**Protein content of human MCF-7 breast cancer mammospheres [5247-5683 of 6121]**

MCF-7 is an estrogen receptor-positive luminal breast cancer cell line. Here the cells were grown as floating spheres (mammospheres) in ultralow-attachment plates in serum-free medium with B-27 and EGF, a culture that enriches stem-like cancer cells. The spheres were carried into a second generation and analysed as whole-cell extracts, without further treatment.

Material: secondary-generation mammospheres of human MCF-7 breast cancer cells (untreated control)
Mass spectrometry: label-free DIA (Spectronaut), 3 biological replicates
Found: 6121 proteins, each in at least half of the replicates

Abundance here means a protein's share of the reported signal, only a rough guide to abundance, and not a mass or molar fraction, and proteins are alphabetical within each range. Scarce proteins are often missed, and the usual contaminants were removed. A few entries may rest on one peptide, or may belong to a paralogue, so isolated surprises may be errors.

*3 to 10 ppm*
AATK (Serine/threonine-protein kinase LMTK1) [Q6ZMQ8]; ABCC10 (ATP-binding cassette sub-family C member 10) [Q5T3U5]; ABHD13 (Protein ABHD13) [Q7L211]; ABHD2 (Monoacylglycerol lipase ABHD2) [P08910]; ABHD4 ((Lyso)-N-acylphosphatidylethanolamine lipase) [Q8TB40]; ACD (Adrenocortical dysplasia protein homolog) [Q96AP0]; ACP3 (Prostatic acid phosphatase) [P15309]; ADA (Adenosine deaminase) [P00813]; ADAMTSL1 (ADAMTS-like protein 1) [Q8N6G6]; ADCY5 (Adenylate cyclase type 5) [O95622]; ADCY9 (Adenylate cyclase type 9) [O60503]; ADK (Adenosine kinase) [A0A5F9ZH76]; AGRN (Agrin) [A0A494C0G5]; AKAP11 (A-kinase anchor protein 11) [Q9UKA4]; AKAP17A (A-kinase anchor protein 17A) [Q02040]; AKT2 (RAC-beta serine/threonine-protein kinase) [P31751]; ALKBH1 (Nucleic acid dioxygenase ALKBH1) [Q13686]; ALKBH2 (DNA oxidative demethylase ALKBH2) [Q6NS38]; ALKBH7 (Alpha-ketoglutarate-dependent dioxygenase alkB homolog 7, mitochondrial) [Q9BT30].
AMACR (Alpha-methylacyl-CoA racemase) [Q9UHK6]; AMOTL2 (Angiomotin-like protein 2) [Q9Y2J4]; AMZ2 (Archaemetzincin-2) [Q86W34]; ANKHD1-EIF4EBP3 (ANKHD1-EIF4EBP3 readthrough) [H7C0V5]; ANKRD34A (Ankyrin repeat domain-containing protein 34A) [Q69YU3]; ANXA3 (Annexin A3) [P12429]; AP3D1 (AP-3 complex subunit delta-1) [A0A2R8Y611]; AP5B1 (AP-5 complex subunit beta-1) [Q2VPB7]; APAF1 (Apoptotic protease-activating factor 1) [O14727]; ARHGAP29 (Rho GTPase-activating protein 29) [Q52LW3]; ARHGEF10 (Rho guanine nucleotide exchange factor 10) [O15013]; ARHGEF6 (Rho guanine nucleotide exchange factor 6) [Q15052]; ASB3 (Ankyrin repeat and SOCS box protein 3) [Q9Y575]; ASRGL1 (Isoaspartyl peptidase/L-asparaginase) [Q7L266]; ATAD3B (ATPase family AAA domain-containing protein 3B) [Q5T9A4]; ATF1 (Cyclic AMP-dependent transcription factor ATF-1) [P18846]; ATF7IP (Activating transcription factor 7-interacting protein 1) [Q6VMQ6]; ATG4C (Cysteine protease ATG4C) [Q96DT6]; ATL1 (Atlastin-1) [Q8WXF7].
ATP13A3 (Polyamine-transporting ATPase 13A3) [Q9H7F0]; ATP6V0A4 (V-type proton ATPase 116 kDa subunit a 4) [Q9HBG4]; ATP8B2 (Phospholipid-transporting ATPase ID) [P98198]; ATPSCKMT (ATP synthase subunit C lysine N-methyltransferase) [Q6P4H8]; ATR (Serine/threonine-protein kinase ATR) [Q13535]; ATXN1L (Ataxin-1-like) [P0C7T5]; BCL2L12 (Bcl-2-like protein 12) [Q9HB09]; BCL3 (B-cell lymphoma 3 protein) [P20749]; BCOR (BCL-6 corepressor) [Q6W2J9]; BICDL2 (BICD family-like cargo adapter 2) [A1A5D9]; BIN3 (Bridging integrator 3) [Q9NQY0]; BIRC5 (Baculoviral IAP repeat-containing protein 5) [O15392]; BLM (RecQ-like DNA helicase BLM) [P54132]; BLTP3B (Bridge-like lipid transfer protein family member 3B) [A0JNW5]; BMAL1 (Basic helix-loop-helix ARNT-like protein 1) [O00327]; BNIP3 (BCL2/adenovirus E1B 19 kDa protein-interacting protein 3) [Q12983]; BRD1 (Bromodomain-containing protein 1) [O95696]; BTBD1 (BTB/POZ domain-containing protein 1) [Q9H0C5]; BTBD10 (BTB/POZ domain-containing protein 10) [Q9BSF8].
BUB1 (Mitotic checkpoint serine/threonine-protein kinase BUB1) [O43683]; CACNA2D2 (Voltage-dependent calcium channel subunit alpha-2/delta-2) [Q9NY47]; CALCOCO1 (Calcium-binding and coiled-coil domain-containing protein 1) [Q9P1Z2]; CALHM2 (Calcium homeostasis modulator protein 2) [Q9HA72]; CAMKMT (Calmodulin-lysine N-methyltransferase) [Q7Z624]; CAPS (Calcyphosin) [A0A499FJ41]; CCDC137 (Coiled-coil domain-containing protein 137) [Q6PK04]; CCDC149 (Coiled-coil domain-containing protein 149) [A0A0U1RQD2]; CCDC61 (Centrosomal protein CCDC61) [Q9Y6R9]; CDC25B (M-phase inducer phosphatase 2) [P30305]; CDC25C (M-phase inducer phosphatase 3) [P30307]; CDC37L1 (Hsp90 co-chaperone Cdc37-like 1) [Q7L3B6]; CDC42EP5 (Cdc42 effector protein 5) [Q6NZY7]; CDH3 (Cadherin-3) [P22223]; CDK12 (Cyclin-dependent kinase 12) [Q9NYV4]; CDK13 (Cyclin-dependent kinase 13) [Q14004]; CDR2L (Cerebellar degeneration-related protein 2-like) [Q86X02]; CDYL2 (Chromodomain Y-like protein 2) [Q8N8U2]; CEP170 (Centrosomal protein of 170 kDa) [Q5SW79].
CEP250 (Centrosome-associated protein CEP250) [Q9BV73]; CEP85 (Centrosomal protein of 85 kDa) [Q6P2H3]; CES2 (Cocaine esterase) [O00748]; CFAP410 (Cilia- and flagella-associated protein 410) [O43822]; CHMP4C (Charged multivesicular body protein 4c) [Q96CF2]; CHST12 (Carbohydrate sulfotransferase 12) [Q9NRB3]; CIT (Citron Rho-interacting kinase) [O14578]; CLASRP (CLK4-associating serine/arginine rich protein) [Q8N2M8]; CLSPN (Claspin) [Q9HAW4]; COA1 (Cytochrome c oxidase assembly factor 1 homolog) [Q9GZY4]; COL11A2 (Collagen alpha-2(XI) chain) [P13942]; COL12A1 (Collagen alpha-1(XII) chain) [Q99715]; COL15A1 (Collagen alpha-1(XV) chain) [P39059]; COQ10B (Coenzyme Q-binding protein COQ10 homolog B, mitochondrial) [Q9H8M1]; CPNE2 (Copine-2) [Q96FN4]; CRACDL (CRACD-like protein) [Q6NV74]; CRYM (Ketimine reductase mu-crystallin) [Q14894]; CTDSP1 (Carboxy-terminal domain RNA polymerase II polypeptide A small phosphatase 1) [Q9GZU7]; CTIF (CBP80/20-dependent translation initiation factor) [O43310].
CUEDC1 (CUE domain-containing protein 1) [Q9NWM3]; CXXC5 (CXXC-type zinc finger protein 5) [Q7LFL8]; CYB5R4 (Cytochrome b5 reductase 4) [Q7L1T6]; CYP4F22 (Ultra-long-chain fatty acid omega-hydroxylase) [Q6NT55]; DAB2 (Disabled homolog 2) [P98082]; DBF4B (Protein DBF4 homolog B) [Q8NFT6]; DCAF16 (DDB1- and CUL4-associated factor 16) [Q9NXF7]; DCLK1 (Serine/threonine-protein kinase DCLK1) [O15075]; DENND10 (DENN domain-containing protein 10) [Q8TCE6]; DENND6A (Protein DENND6A) [Q8IWF6]; DGKQ (Diacylglycerol kinase theta) [P52824]; DGLUCY (D-glutamate cyclase, mitochondrial) [Q7Z3D6]; DHX33 (ATP-dependent RNA helicase DHX33) [Q9H6R0]; DKK1 (Dickkopf-related protein 1) [O94907]; DNAJC25 (DnaJ homolog subfamily C member 25) [Q9H1X3]; DNMT3B (DNA (cytosine-5)-methyltransferase 3B) [Q9UBC3]; DOCK5 (Dedicator of cytokinesis protein 5) [Q9H7D0]; DPY19L3 (Protein C-mannosyl-transferase DPY19L3) [Q6ZPD9]; DTL (Denticleless protein homolog) [Q9NZJ0].
DTNB (Dystrobrevin beta) [O60941]; DTWD1 (tRNA-uridine aminocarboxypropyltransferase 1) [Q8N5C7]; DUSP11 (RNA/RNP complex-1-interacting phosphatase) [O75319]; E9PCH4 (Rap guanine nucleotide exchange factor 6); ECT2 (Protein ECT2) [Q9H8V3]; EEF2KMT (Protein-lysine N-methyltransferase EEF2KMT) [Q96G04]; EFR3A (Protein EFR3 homolog A) [Q14156]; EIF2AK4 (eIF-2-alpha kinase GCN2) [Q9P2K8]; EIF4A1 (RNA helicase) [J3KTB5]; EIF4ENIF1 (Eukaryotic translation initiation factor 4E transporter) [Q9NRA8]; EPB41L4B (Band 4.1-like protein 4B) [Q9H329]; EPG5 (Ectopic P granules protein 5 homolog) [Q9HCE0]; ERBB4 (Receptor tyrosine-protein kinase erbB-4) [Q15303]; ESPN (Espin) [B1AK53]; EVI5L (EVI5-like protein) [Q96CN4]; EXT2 (Exostosin-2) [Q93063]; EYA3 (Protein phosphatase EYA3) [Q99504]; EZH2 (Histone-lysine N-methyltransferase EZH2) [Q15910]; FAAP100 (Fanconi anemia core complex-associated protein 100) [Q0VG06].
FAM107B (Protein FAM107B) [Q9H098]; FAM200C (Protein FAM200C) [Q8IZ13]; FANCA (Fanconi anemia group A protein) [O15360]; FBXL12 (F-box/LRR-repeat protein 12) [Q9NXK8]; FBXO33 (F-box only protein 33) [Q7Z6M2]; FBXO4 (F-box only protein 4) [Q9UKT5]; FBXO45 (F-box/SPRY domain-containing protein 1) [P0C2W1]; FEM1B (Protein fem-1 homolog B) [Q9UK73]; FERRY3 (Ferry endosomal RAB5 effector complex subunit 3) [Q9NQ89]; FGD1 (FYVE, RhoGEF and PH domain-containing protein 1) [P98174]; FGGY (FGGY carbohydrate kinase domain-containing protein) [Q96C11]; FHIP1A (FHF complex subunit HOOK-interacting protein 1A) [Q05DH4]; FIRRM (FIGNL1-interacting regulator of recombination and mitosis) [Q9NSG2]; FIZ1 (Flt3-interacting zinc finger protein 1) [Q96SL8]; FLYWCH1 (FLYWCH-type zinc finger-containing protein 1) [Q4VC44]; FRK (Tyrosine-protein kinase FRK) [P42685]; FRMD4A (FERM domain-containing protein 4A) [Q9P2Q2]; GALNT14 (Polypeptide N-acetylgalactosaminyltransferase 14) [Q96FL9]; GCFC2 (Intron Large complex component GCFC2) [P16383].
GDF15 (Growth/differentiation factor 15) [Q99988]; GGNBP2 (Gametogenetin-binding protein 2) [Q9H3C7]; GLRX2 (Glutaredoxin-2, mitochondrial) [Q9NS18]; GMNN (Geminin) [O75496]; GNB5 (Guanine nucleotide-binding protein subunit beta-5) [O14775]; GPC4 (Glypican-4) [O75487]; GPC6 (Glypican-6) [Q9Y625]; GPRC5A (Retinoic acid-induced protein 3) [Q8NFJ5]; GPSM1 (G-protein-signaling modulator 1) [Q86YR5]; GRB7 (Growth factor receptor-bound protein 7) [Q14451]; GTF2H1 (General transcription factor IIH subunit 1) [P32780]; GUF1 (Translation factor GUF1, mitochondrial) [Q8N442]; H3-3A (Histone H3.3) [P84243]; HACL1 (2-hydroxyacyl-CoA lyase 1) [Q9UJ83]; HAUS2 (HAUS augmin-like complex subunit 2) [Q9NVX0]; HAUS3 (HAUS augmin-like complex subunit 3) [Q68CZ6]; HAUS7 (HAUS augmin-like complex subunit 7) [Q99871]; HDAC4 (Histone deacetylase 4) [P56524]; HECTD4 (Probable E3 ubiquitin-protein ligase HECTD4) [A0A804HJX8].
HEXIM2 (Protein HEXIM2) [Q96MH2]; HMGB3 (High mobility group protein B3) [O15347]; HNRNPU (Heterogeneous nuclear ribonucleoprotein U) [Q00839]; HYCC1 (Hyccin) [Q9BYI3]; IFT122 (Intraflagellar transport protein 122 homolog) [A0A8I5KNX7]; IFT20 (Intraflagellar transport protein 20 homolog) [Q8IY31]; ING5 (Inhibitor of growth protein 5) [Q8WYH8]; INPP4A (Inositol polyphosphate-4-phosphatase type I A) [Q96PE3]; INPP5J (Phosphatidylinositol 4,5-bisphosphate 5-phosphatase A) [Q15735]; IRF5 (Interferon regulatory factor 5) [Q13568]; ITFG2 (KICSTOR complex protein ITFG2) [Q969R8]; ITGB6 (Integrin beta-6) [P18564]; JARID2 (Protein Jumonji) [Q92833]; JMY (Junction-mediating and -regulatory protein) [Q8N9B5]; JUND (Transcription factor JunD) [P17535]; KALRN (Kalirin) [O60229]; KDM4B (Lysine-specific demethylase 4B) [O94953]; KIAA0513 (Uncharacterized protein KIAA0513) [O60268]; KIAA1549 (UPF0606 protein KIAA1549) [Q9HCM3].
KLF16 (Krueppel-like factor 16) [Q9BXK1]; KLHDC10 (Kelch domain-containing protein 10) [Q6PID8]; KLHL25 (Kelch-like protein 25) [Q9H0H3]; KREMEN2 (Kremen protein 2) [Q8NCW0]; LACC1 (Purine nucleoside phosphorylase LACC1) [Q8IV20]; LSM7 (U6 snRNA-associated Sm-like protein LSm7) [Q9UK45]; LYRM1 (LYR motif-containing protein 1) [O43325]; LZTR1 (Leucine-zipper-like transcriptional regulator 1) [Q8N653]; MACROD2 (ADP-ribose glycohydrolase MACROD2) [A1Z1Q3]; MAGED1 (Melanoma-associated antigen D1) [Q9Y5V3]; MANSC1 (MANSC domain-containing protein 1) [Q9H8J5]; MAOA (Amine oxidase [flavin-containing] A) [P21397]; MAP3K4 (Mitogen-activated protein kinase kinase kinase 4) [Q9Y6R4]; MAP3K5 (Mitogen-activated protein kinase kinase kinase 5) [Q99683]; MAPK8IP3 (C-Jun-amino-terminal kinase-interacting protein 3) [Q9UPT6]; MBD4 (Methyl-CpG-binding domain protein 4) [O95243]; MBTPS1 (Membrane-bound transcription factor site-1 protease) [Q14703]; MCF2L (Guanine nucleotide exchange factor DBS) [O15068]; MDH1 (Cytosolic malate dehydrogenase) [C9JRL4].
MED17 (Mediator of RNA polymerase II transcription subunit 17) [A0A1W2PS27]; MED22 (Mediator of RNA polymerase II transcription subunit 22) [Q15528]; METTL17 (Ribosome assembly protein METTL17, mitochondrial) [Q9H7H0]; METTL21A (Protein N-lysine methyltransferase METTL21A) [Q8WXB1]; MFGE8 (Lactadherin) [Q08431]; MGRN1 (E3 ubiquitin-protein ligase MGRN1) [O60291]; MICOS10 (MICOS complex subunit MIC10) [Q5TGZ0]; MIEF1 (Mitochondrial dynamics protein MIEF1) [Q9NQG6]; MLLT10 (Protein AF-10) [P55197]; MLLT6 (Protein AF-17) [P55198]; MNT (Max-binding protein MNT) [Q99583]; MOB3A (MOB kinase activator 3A) [Q96BX8]; MOCOS (Molybdenum cofactor sulfurase) [Q96EN8]; MOSPD2 (Motile sperm domain-containing protein 2) [Q8NHP6]; MRFAP1L2 (MORF4 family associated protein 1 like 2) [B2RBV5]; MSANTD7 (Myb/SANT-like DNA-binding domain-containing protein 7) [A0A1W2PQ72]; MSL1 (Male-specific lethal 1 homolog) [Q68DK7]; MTCH1 (Mitochondrial carrier homolog 1) [Q9NZJ7]; MTG1 (Mitochondrial ribosome-associated GTPase 1) [Q9BT17].
MVB12B (Multivesicular body subunit 12B) [Q9H7P6]; NAGPA (N-acetylglucosamine-1-phosphodiester alpha-N-acetylglucosaminidase) [Q9UK23]; NCAPH2 (Condensin-2 complex subunit H2) [Q6IBW4]; NCEH1 (Neutral cholesterol ester hydrolase 1) [Q6PIU2]; NCKIPSD (NCK-interacting protein with SH3 domain) [Q9NZQ3]; NCOA2 (Nuclear receptor coactivator 2) [Q15596]; NEK3 (Serine/threonine-protein kinase Nek3) [P51956]; NEPRO (Nucleolus and neural progenitor protein) [Q6NW34]; NES (Nestin) [P48681]; NFRKB (Nuclear factor related to kappa-B-binding protein) [Q6P4R8]; NGDN (Neuroguidin) [Q8NEJ9]; NHSL1 (NHS-like protein 1) [Q5SYE7]; NIPBL (Nipped-B-like protein) [Q6KC79]; NLRX1 (NLR family member X1) [Q86UT6]; NMT1 (Glycylpeptide N-tetradecanoyltransferase 1) [P30419]; NOL8 (Nucleolar protein 8) [Q76FK4]; NOS1AP (Carboxyl-terminal PDZ ligand of neuronal nitric oxide synthase protein) [O75052]; NR3C1 (Glucocorticoid receptor) [P04150]; NRBP2 (Nuclear receptor-binding protein 2) [Q9NSY0].
NSD1 (Histone-lysine N-methyltransferase, H3 lysine-36 specific) [Q96L73]; NSD3 (Histone-lysine N-methyltransferase NSD3) [Q9BZ95]; NSMF (NMDA receptor synaptonuclear signaling and neuronal migration factor) [Q6X4W1]; NUDCD2 (NudC domain-containing protein 2) [Q8WVJ2]; NUDT19 (Acyl-coenzyme A diphosphatase NUDT19) [A8MXV4]; NUF2 (Kinetochore protein Nuf2) [Q9BZD4]; OGFOD2 (2-oxoglutarate and iron-dependent oxygenase domain-containing protein 2) [Q6N063]; OIP5 (Protein Mis18-beta) [O43482]; P3H4 (Endoplasmic reticulum protein SC65) [Q92791]; P4HTM (Transmembrane prolyl 4-hydroxylase) [Q9NXG6]; PABPC3 (Polyadenylate-binding protein 3) [Q9H361]; PANK1 (Pantothenate kinase 1) [Q8TE04]; PANK2 (Pantothenate kinase 2, mitochondrial) [Q9BZ23]; PARD3 (Partitioning defective 3 homolog) [Q8TEW0]; PCDH19 (Protocadherin-19) [Q8TAB3]; PDE12 (2',5'-phosphodiesterase 12) [Q6L8Q7]; PEX26 (Peroxisome assembly protein 26) [Q7Z412]; PFN1 (Profilin-1) [P07737]; PHF20L1 (PHD finger protein 20-like protein 1) [A8MW92].
PHF3 (PHD finger protein 3) [Q92576]; PHF6 (PHD finger protein 6) [Q8IWS0]; PHIP (PH-interacting protein) [Q8WWQ0]; PIKFYVE (1-phosphatidylinositol 3-phosphate 5-kinase) [Q9Y2I7]; PISD (Phosphatidylserine decarboxylase proenzyme, mitochondrial) [Q9UG56]; PLEC (Plectin) [A0A8I5KUE3]; PLEKHG4 (Puratrophin-1) [Q58EX7]; PLS3 (Plastin-3) [P13797]; PLXNA1 (Plexin-A1) [Q9UIW2]; PLXND1 (Plexin-D1) [Q9Y4D7]; PMS2CL (Protein PMS2CL) [Q68D20]; PMS2P11 (Putative postmeiotic segregation increased 2-like protein 11) [Q13670]; POGLUT2 (Protein O-glucosyltransferase 2) [Q6UW63]; POLR2D (DNA-directed RNA polymerase II subunit RPB4) [O15514]; POU2F1 (POU domain, class 2, transcription factor 1) [P14859]; PPFIA1 (Liprin-alpha-1) [Q13136]; PPP1R16A (Protein phosphatase 1 regulatory subunit 16A) [Q96I34]; PPP3R1 (Calcineurin subunit B type 1) [P63098]; PRAG1 (Inactive tyrosine-protein kinase PRAG1) [Q86YV5].
PRELID3B (PRELI domain containing protein 3B) [Q9Y3B1]; PRODH (Proline dehydrogenase 1, mitochondrial) [O43272]; PRR14 (Proline-rich protein 14) [Q9BWN1]; PRSS8 (Prostasin) [Q16651]; PSMB8 (Proteasome subunit beta type-8) [P28062]; PSMD10 (26S proteasome non-ATPase regulatory subunit 10) [O75832]; PSRC1 (Proline/serine-rich coiled-coil protein 1) [Q6PGN9]; PTAR1 (Protein prenyltransferase alpha subunit repeat-containing protein 1) [Q7Z6K3]; PTGR1 (Prostaglandin reductase 1) [Q14914]; PTH2R (Parathyroid hormone 2 receptor) [P49190]; PTP4A1 (Protein tyrosine phosphatase type IVA 1) [Q93096]; PTPRE (Receptor-type tyrosine-protein phosphatase epsilon) [P23469]; PWWP2A (PWWP domain-containing protein 2A) [Q96N64]; PWWP2B (PWWP domain-containing protein 2B) [Q6NUJ5]; PXK (PX domain-containing protein kinase-like protein) [Q7Z7A4]; R3HCC1 (R3H and coiled-coil domain-containing protein 1) [Q9Y3T6]; RAB20 (Ras-related protein Rab-20) [Q9NX57]; RAB31 (Ras-related protein Rab-31) [Q13636]; RAC3 (Ras-related C3 botulinum toxin substrate 3) [J3KSC4].
RANBP3 (Ran-binding protein 3) [B7Z7F3]; RASEF (Ras and EF-hand domain-containing protein) [Q8IZ41]; RB1 (Retinoblastoma-associated protein) [P06400]; RBL2 (Retinoblastoma-like protein 2) [Q08999]; RBM15 (RNA-binding protein 15) [Q96T37]; RBM7 (RNA-binding protein 7) [Q9Y580]; REEP1 (Receptor expression-enhancing protein) [A0A8I5KTX0]; RFXAP (Regulatory factor X-associated protein) [O00287]; RGS3 (Regulator of G-protein signaling 3) [P49796]; RHBDF2 (Inactive rhomboid protein 2) [Q6PJF5]; RIPOR1 (Rho family-interacting cell polarization regulator 1) [Q6ZS17]; RNASEH1 (Ribonuclease H1) [O60930]; RNF138 (E3 ubiquitin-protein ligase RNF138) [Q8WVD3]; RNPC3 (RNA-binding region-containing protein 3) [Q96LT9]; RPL37A (Large ribosomal subunit protein eL43) [P61513]; RPP30 (Ribonuclease P protein subunit p30) [P78346]; RPUSD2 (Pseudouridylate synthase RPUSD2) [Q8IZ73]; RXYLT1 (Ribitol-5-phosphate xylosyltransferase 1) [Q9Y2B1]; RYBP (RING1 and YY1-binding protein) [Q8N488].
SECISBP2 (Selenocysteine insertion sequence-binding protein 2) [Q96T21]; SENP6 (Sentrin-specific protease 6) [Q9GZR1]; SFR1 (Swi5-dependent recombination DNA repair protein 1 homolog) [Q86XK3]; SH3GLB1 (Endophilin-B1) [Q9Y371]; SHC1 (SHC-transforming protein 1) [Q5T188]; SIDT1 (SID1 transmembrane family member 1) [Q9NXL6]; SINHCAF (SIN3-HDAC complex-associated factor) [Q9NP50]; SIPA1L3 (Signal-induced proliferation-associated 1-like protein 3) [O60292]; SKA3 (Spindle and kinetochore-associated protein 3) [Q8IX90]; SLC16A1 (Monocarboxylate transporter 1) [P53985]; SLC25A26 (Mitochondrial S-adenosylmethionine carrier protein) [Q70HW3]; SLC2A8 (Solute carrier family 2, facilitated glucose transporter member 8) [Q9NY64]; SLC35B4 (Nucleotide sugar transporter SLC35B4) [Q969S0]; SLC48A1 (Heme transporter HRG1) [Q6P1K1]; SLC5A8 (Sodium-coupled monocarboxylate transporter 1) [Q8N695]; SLTM (SAFB-like transcription modulator) [Q9NWH9]; SMARCD3 (SWI/SNF-related matrix-associated actin-dependent regulator of chromatin subfamily D member 3) [Q6STE5]; SMG7 (Nonsense-mediated mRNA decay factor SMG7) [Q92540]; SMIM15 (Small integral membrane protein 15) [Q7Z3B0].
SMIM22 (Small integral membrane protein 22) [K7EJ46]; SNRNP48 (U11/U12 small nuclear ribonucleoprotein 48 kDa protein) [Q6IEG0]; SNUPN (Snurportin-1) [O95149]; SNX33 (Sorting nexin-33) [Q8WV41]; SOX9 (Transcription factor SOX-9) [P48436]; SPIDR (DNA repair-scaffolding protein) [Q14159]; SRD5A3 (Polyprenal reductase) [Q9H8P0]; SREBF1 (Sterol regulatory element-binding protein 1) [P36956]; SRSF8 (Serine/arginine-rich splicing factor 8) [Q9BRL6]; ST14 (Suppressor of tumorigenicity 14 protein) [Q9Y5Y6]; STIM2 (Stromal interaction molecule 2) [Q9P246]; STK25 (Serine/threonine-protein kinase 25) [O00506]; STK35 (Serine/threonine-protein kinase 35) [Q8TDR2]; SULF2 (Extracellular sulfatase Sulf-2) [Q8IWU5]; SUPT20H (Transcription factor SPT20 homolog) [Q8NEM7]; SYNE4 (Nesprin-4) [Q8N205]; SYNJ2 (Synaptojanin-2) [O15056]; SYT12 (Synaptotagmin-12) [Q8IV01]; TADA1 (Transcriptional adapter 1) [Q96BN2].
TAF13 (Transcription initiation factor TFIID subunit 13) [Q15543]; TAF5L (TAF5-like RNA polymerase II p300/CBP-associated factor-associated factor 65 kDa subunit 5L) [O75529]; TARBP1 (tRNA (guanosine(18)-2'-O)-methyltransferase TARBP1) [Q13395]; TASOR2 (Protein TASOR 2) [Q5VWN6]; TBC1D22B (TBC1 domain family member 22B) [Q9NU19]; TBX3 (T-box transcription factor TBX3) [O15119]; TCF20 (Transcription factor 20) [Q9UGU0]; TCF3 (Transcription factor E2-alpha) [P15923]; TENT4B (Terminal nucleotidyltransferase 4B) [Q8NDF8]; TEPSIN (AP-4 complex accessory subunit Tepsin) [Q96N21]; TFPT (TCF3 fusion partner) [P0C1Z6]; TFRC (Transferrin receptor protein 1) [H7C3V5]; TGFB1 (Transforming growth factor beta-1 proprotein) [P01137]; TGFB3 (Transforming growth factor beta-3 proprotein) [P10600]; THADA (tRNA (32-2'-O)-methyltransferase regulator THADA) [Q6YHU6]; THRSP (Thyroid hormone-inducible hepatic protein) [Q92748]; TIMM21 (Mitochondrial import inner membrane translocase subunit Tim21) [Q9BVV7]; TMEM132A (Transmembrane protein 132A) [Q24JP5]; TMEM62 (Transmembrane protein 62) [Q0P6H9].
TMOD2 (Tropomodulin-2) [Q9NZR1]; TMPPE (Transmembrane protein with metallophosphoesterase domain) [Q6ZT21]; TNIK (TRAF2 and NCK-interacting protein kinase) [Q9UKE5]; TNK2 (Activated CDC42 kinase 1) [Q07912]; TP53I11 (Tumor protein p53-inducible protein 11) [E9PPM1]; TRIM41 (E3 ubiquitin-protein ligase TRIM41) [Q8WV44]; TRIQK (Triple QxxK/R motif-containing protein) [Q629K1]; TRMT10A (tRNA methyltransferase 10 homolog A) [Q8TBZ6]; TRMT12 (tRNA wybutosine-synthesizing protein 2 homolog) [Q53H54]; TRMT2B (tRNA (uracil-5-)-methyltransferase homolog B) [Q96GJ1]; TROAP (Tastin) [Q12815]; TTC33 (Tetratricopeptide repeat protein 33) [Q6PID6]; TTC39B (Tetratricopeptide repeat protein 39B) [Q5VTQ0]; TTC9 (Tetratricopeptide repeat protein 9A) [Q92623]; TTF1 (Transcription termination factor 1) [Q15361]; TTL (Tubulin--tyrosine ligase) [Q8NG68]; TUBB4A (Tubulin beta-4A chain) [P04350]; TUBGCP5 (Gamma-tubulin complex component 5) [Q96RT8]; TUT1 (Speckle targeted PIP5K1A-regulated poly(A) polymerase) [Q9H6E5].
TXNRD1 (Thioredoxin reductase 1, cytoplasmic) [Q16881]; UBA3 (NEDD8-activating enzyme E1 catalytic subunit) [Q8TBC4]; UBE2V1 (Ubiquitin-conjugating enzyme E2 variant 1) [Q13404]; UBP1 (Upstream-binding protein 1) [Q9NZI7]; UGGT2 (UDP-glucose:glycoprotein glucosyltransferase 2) [Q9NYU1]; USP12 (Ubiquitin carboxyl-terminal hydrolase 12) [O75317]; USP25 (Ubiquitin carboxyl-terminal hydrolase 25) [Q9UHP3]; USP40 (Ubiquitin carboxyl-terminal hydrolase 40) [Q9NVE5]; USP46 (Ubiquitin carboxyl-terminal hydrolase 46) [P62068]; VAV3 (Guanine nucleotide exchange factor VAV3) [Q9UKW4]; WASF1 (Actin-binding protein WASF1) [Q92558]; WDFY2 (WD repeat and FYVE domain-containing protein 2) [Q96P53]; WDR59 (GATOR2 complex protein WDR59) [Q6PJI9]; WDR81 (WD repeat-containing protein 81) [Q562E7]; WDR91 (WD repeat-containing protein 91) [A4D1P6]; WHR1 (Winged helix repair factor 1) [P49842]; XPR1 (Solute carrier family 53 member 1) [Q9UBH6]; YIF1A (Protein YIF1) [C9JST7]; YY1AP1 (YY1-associated protein 1) [B0QZ55].
ZBTB21 (Zinc finger and BTB domain-containing protein 21) [Q9ULJ3]; ZBTB33 (Transcriptional regulator Kaiso) [Q86T24]; ZBTB40 (Zinc finger and BTB domain-containing protein 40) [Q9NUA8]; ZBTB9 (Zinc finger and BTB domain-containing protein 9) [Q96C00]; ZCCHC3 (Zinc finger CCHC domain-containing protein 3) [Q9NUD5]; ZDHHC17 (Palmitoyltransferase ZDHHC17) [Q8IUH5]; ZFAND3 (AN1-type zinc finger protein 3) [Q9H8U3]; ZFC3H1 (Zinc finger C3H1 domain-containing protein) [O60293]; ZFP64 (Zinc finger protein 64) [Q9NTW7]; ZMIZ2 (Zinc finger MIZ domain-containing protein 2) [Q8NF64]; ZMYND11 (Zinc finger MYND domain-containing protein 11) [Q15326]; ZNF444 (Zinc finger protein 444) [Q8N0Y2]; ZNF574 (Zinc finger protein 574) [Q6ZN55]; ZNF652 (Zinc finger protein 652) [Q9Y2D9]; ZNF654 (Zinc finger protein 654) [Q8IZM8]; ZNF800 (Zinc finger protein 800) [Q2TB10]; ZNFX1 (NFX1-type zinc finger-containing protein 1) [Q9P2E3]; ZSWIM7 (Zinc finger SWIM domain-containing protein 7) [Q19AV6]; ZYG11B (Protein zyg-11 homolog B) [Q9C0D3].